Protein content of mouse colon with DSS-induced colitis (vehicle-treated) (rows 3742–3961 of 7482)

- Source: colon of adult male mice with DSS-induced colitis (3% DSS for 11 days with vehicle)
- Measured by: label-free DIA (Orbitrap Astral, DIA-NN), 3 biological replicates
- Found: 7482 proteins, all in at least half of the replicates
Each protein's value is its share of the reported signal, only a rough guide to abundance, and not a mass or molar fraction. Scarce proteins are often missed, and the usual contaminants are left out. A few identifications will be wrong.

3742. Spint1 | 20 ppm
3743. Lancl1 | 20 ppm
3744. Oxa1l | 20 ppm
3745. Yipf3 | 20 ppm
3746. Ilvbl | 20 ppm
3747. Dhx38 | 20 ppm
3748. Gns | 20 ppm
3749. Nefm | 20 ppm
3750. Tapbpl | 20 ppm
3751. Chga | 20 ppm
3752. Dnajb14 | 20 ppm
3753. Mfge8 | 20 ppm
3754. Muc4 | 20 ppm
3755. Cryzl1 | 20 ppm
3756. Ubxn4 | 20 ppm
3757. Rab3gap2 | 20 ppm
3758. Psph | 20 ppm
3759. Dnajb6 | 20 ppm
3760. Nr2c2 | 20 ppm
3761. Syn2 | 20 ppm
3762. Slc25a35 | 20 ppm
3763. Anks4b | 20 ppm
3764. Ca13 | 20 ppm
3765. Gtf2i | 20 ppm
3766. Poglut2 | 20 ppm
3767. Mrpl3 | 20 ppm
3768. Crat | 20 ppm
3769. Vps33a | 20 ppm
3770. Nlrp6 | 20 ppm
3771. Mrpl10 | 20 ppm
3772. Coq8b | 20 ppm
3773. Ighv5-4 | 20 ppm
3774. Trappc12 | 20 ppm
3775. Scyl2 | 20 ppm
3776. Bop1 | 20 ppm
3777. Gtf3c1 | 20 ppm
3778. Sfxn2 | 20 ppm
3779. Atp2c1 | 20 ppm
3780. Poglut3 | 20 ppm
3781. Use1 | 20 ppm
3782. Pcolce | 20 ppm
3783. Trip11 | 20 ppm
3784. Scaf1 | 20 ppm
3785. Lratd2 | 20 ppm
3786. Clmn | 20 ppm
3787. Sgce | 20 ppm
3788. P4ha2 | 20 ppm
3789. Frk | 20 ppm
3790. Adgrg7 | 20 ppm
3791. Lamtor2 | 20 ppm
3792. Acp2 | 20 ppm
3793. Ube3c | 20 ppm
3794. Plek | 20 ppm
3795. Jph2 | 20 ppm
3796. Tubg1 | 20 ppm
3797. Bid | 20 ppm
3798. Zmynd8 | 20 ppm
3799. Taf15 | 20 ppm
3800. Hagh | 20 ppm
3801. Igkv3-5 | 20 ppm
3802. Vps16 | 20 ppm
3803. Apip | 20 ppm
3804. Bccip | 20 ppm
3805. Nt5e | 20 ppm
3806. Rab31 | 20 ppm
3807. Pgam5 | 20 ppm
3808. Spryd4 | 20 ppm
3809. Pdgfrb | 20 ppm
3810. Mrpl13 | 20 ppm
3811. Tmem30b | 20 ppm
3812. Acot4 | 20 ppm
3813. Tax1bp1 | 20 ppm
3814. Pcyox1l | 20 ppm
3815. Smg8 | 20 ppm
3816. Ovca2 | 20 ppm
3817. Chmp5 | 20 ppm
3818. Mrps10 | 19 ppm
3819. Nrbp2 | 19 ppm
3820. Irag1 | 19 ppm
3821. Elapor1 | 19 ppm
3822. Thoc2 | 19 ppm
3823. Smarcb1 | 19 ppm
3824. Psmg1 | 19 ppm
3825. Klkb1 | 19 ppm
3826. Mpp1 | 19 ppm
3827. Sgcb | 19 ppm
3828. Ube2g1 | 19 ppm
3829. Trrap | 19 ppm
3830. Rras2 | 19 ppm
3831. B4galnt1 | 19 ppm
3832. Lactb | 19 ppm
3833. Mrpl23 | 19 ppm
3834. Pam16 | 19 ppm
3835. Itga9 | 19 ppm
3836. Smarcc1 | 19 ppm
3837. Agpat2 | 19 ppm
3838. Brd4 | 19 ppm
3839. Mgam | 19 ppm
3840. Poldip2 | 19 ppm
3841. Exosc7 | 19 ppm
3842. Dym | 19 ppm
3843. Zc3h18 | 19 ppm
3844. Mecp2 | 19 ppm
3845. Pde12 | 19 ppm
3846. Mmaa | 19 ppm
3847. Lgals8 | 19 ppm
3848. Idua | 19 ppm, seen in 2 of 3
3849. Hspbap1 | 19 ppm
3850. Dapk2 | 19 ppm
3851. Manba | 19 ppm
3852. Eif2b1 | 19 ppm
3853. Pnp2 | 19 ppm
3854. Ppp2r5c | 19 ppm
3855. F10 | 19 ppm
3856. Dhdh | 19 ppm
3857. Notch2 | 19 ppm
3858. Sdf2 | 19 ppm
3859. Faah | 19 ppm
3860. Cmbl | 19 ppm
3861. Vta1 | 19 ppm
3862. Yif1b | 19 ppm
3863. Hacd2 | 19 ppm
3864. Stx17 | 19 ppm
3865. Chd8 | 19 ppm
3866. Yipf1 | 19 ppm
3867. Naalad2 | 19 ppm
3868. Efemp2 | 19 ppm
3869. Cdkn2aipnl | 19 ppm
3870. Dnajc1 | 19 ppm
3871. Mrpl27 | 19 ppm
3872. Lactb2 | 19 ppm
3873. Sqstm1 | 19 ppm
3874. Cstdc4 | 19 ppm
3875. Lcp2 | 19 ppm
3876. Nexn | 19 ppm
3877. Apbb1ip | 19 ppm
3878. Ythdc2 | 19 ppm
3879. Tia1 | 19 ppm
3880. Rab29 | 19 ppm, seen in 2 of 3
3881. Gabpa | 19 ppm
3882. Prpsap2 | 19 ppm
3883. Vps13d | 19 ppm
3884. Stat6 | 19 ppm
3885. Ptpn9 | 19 ppm
3886. Mgat4a | 19 ppm
3887. Dab2ip | 19 ppm
3888. Ints10 | 19 ppm
3889. Eif2b4 | 19 ppm
3890. Fuca2 | 19 ppm
3891. Rps6ka5 | 19 ppm
3892. Camsap3 | 19 ppm
3893. Ptpmt1 | 19 ppm
3894. Wdr11 | 19 ppm
3895. Bckdhb | 19 ppm
3896. Suox | 19 ppm
3897. Man1a1 | 19 ppm
3898. Selenoo | 19 ppm
3899. Acsl6 | 19 ppm
3900. Trip12 | 19 ppm
3901. Nat2 | 19 ppm
3902. Mrps24 | 19 ppm
3903. Smad3 | 19 ppm
3904. Bcap29 | 19 ppm
3905. Tbc1d10b | 19 ppm
3906. Ddx18 | 19 ppm
3907. Nae1 | 19 ppm
3908. Igkv2-137 | 19 ppm
3909. Ciao1 | 19 ppm
3910. Exosc6 | 19 ppm
3911. Mrpl22 | 19 ppm
3912. Atp6ap2 | 19 ppm
3913. Nxf1 | 19 ppm
3914. Dock6 | 19 ppm
3915. Map1s | 19 ppm
3916. Rida | 18 ppm
3917. Wfs1 | 18 ppm
3918. Mrpl14 | 18 ppm
3919. Phf2 | 18 ppm
3920. Pfkm | 18 ppm
3921. Ctnnbl1 | 18 ppm
3922. Ppat | 18 ppm
3923. Slfn9 | 18 ppm
3924. Mthfd2 | 18 ppm
3925. Vcpip1 | 18 ppm
3926. Fnta | 18 ppm
3927. Actr10 | 18 ppm
3928. Hint3 | 18 ppm
3929. Msh2 | 18 ppm
3930. Hddc2 | 18 ppm
3931. C9 | 18 ppm
3932. Ifi27l2b | 18 ppm
3933. Igfbp5 | 18 ppm
3934. Mrc2 | 18 ppm
3935. Tra2a | 18 ppm
3936. Ppp1r9b | 18 ppm
3937. Triobp | 18 ppm
3938. P3h3 | 18 ppm
3939. Myzap | 18 ppm
3940. Plekha2 | 18 ppm
3941. Ergic3 | 18 ppm
3942. Gm45837 | 18 ppm
3943. Alpl | 18 ppm
3944. Cpb2 | 18 ppm
3945. Sltm | 18 ppm
3946. Cbl | 18 ppm
3947. Rabgap1l | 18 ppm
3948. Lmcd1 | 18 ppm
3949. Mgst3 | 18 ppm
3950. Ormdl2 | 18 ppm
3951. Ppp1r8 | 18 ppm
3952. Fut11 | 18 ppm
3953. Qki | 18 ppm
3954. Pofut1 | 18 ppm
3955. Nfs1 | 18 ppm
3956. Smad4 | 18 ppm
3957. Cfi | 18 ppm
3958. Gsk3a | 18 ppm
3959. Rab4a | 18 ppm
3960. Mrpl53 | 18 ppm
3961. Epb41l1 | 18 ppm